== Plasmodium falciparum PF3D7_1477200 (Uncharacterized protein) ==

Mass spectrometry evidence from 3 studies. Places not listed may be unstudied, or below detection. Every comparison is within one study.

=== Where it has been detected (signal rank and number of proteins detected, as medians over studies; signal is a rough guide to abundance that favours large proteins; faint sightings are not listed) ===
  gametocytes | no. 1200 of 4700 (1 study)
  cultured cells | no. 2500 of 3800 (2 studies, 2100 to 2800)
  asexual blood stage (Plasmodium falciparum with Homo sapiens) | no. 3300 of 5900 (1 study)

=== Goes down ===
  DPL deletion vs wild type, day 6 [Plasmodium falciparum IGP2 gametocytes in cultured human red blood cells]: 1.6x (n=4)
  DPL deletion vs wild type, day 9 [Plasmodium falciparum IGP2 gametocytes in cultured human red blood cells]: 1.5x (n=4)